sec-31 (WD_REPEATS_REGION domain-containing protein), Caenorhabditis elegans

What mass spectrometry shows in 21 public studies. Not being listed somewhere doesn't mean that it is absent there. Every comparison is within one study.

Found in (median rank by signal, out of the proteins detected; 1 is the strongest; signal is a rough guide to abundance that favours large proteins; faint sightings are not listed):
embryo — no. 830 of 1900 (1 study)
dauer larva — no. 1200 of 3100 (1 study)
larva — no. 1400 of 3300 (1 study)
whole animal — no. 1800 of 4700 (4 studies, 1500 to 2600)
whole organism — no. 2100 of 4500 (5 studies, 1400 to 2100)
young adult — no. 2700 of 5200 (2 studies, 2500 to 2800)
whole body — no. 2700 of 5100 (4 studies, 1100 to 3000)

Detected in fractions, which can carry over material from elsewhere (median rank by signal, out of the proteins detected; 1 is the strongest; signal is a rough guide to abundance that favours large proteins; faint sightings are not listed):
whole-animal lysate, insoluble fraction — no. 700 of 2700 (1 study)

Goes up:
whole adult C. elegans worms; day 15 vs day 1 of adulthood, wild type: 1.8× (n=4)

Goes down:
single whole adult Caenorhabditis elegans worms; adult day 10 vs adult day 1: 1.8× (n=10)
single whole adult Caenorhabditis elegans worms; adult day 5 vs adult day 1: 1.5× (n=11)
soluble fraction of lysate from non-synchronized hsp-17 deletion Caenorhabditis elegans heated at 37 °C; added Sip1 vs no added chaperone: 3× (n=4)
insoluble fraction of lysate from non-synchronized hsp-17 deletion Caenorhabditis elegans heated at 37 °C; added Sip1 vs no added chaperone: 1.8× (n=4)
whole adult C. elegans worms; daf-2(e1370) vs wild type, both at day 15 of adulthood: 3× (n=4)

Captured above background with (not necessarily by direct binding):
TurboID proximity-labelling pull-downs from adult Caenorhabditis elegans; TurboID::NPP-14 pull-down vs TurboID::PIE-1 3'UTR control: 31× (n=3)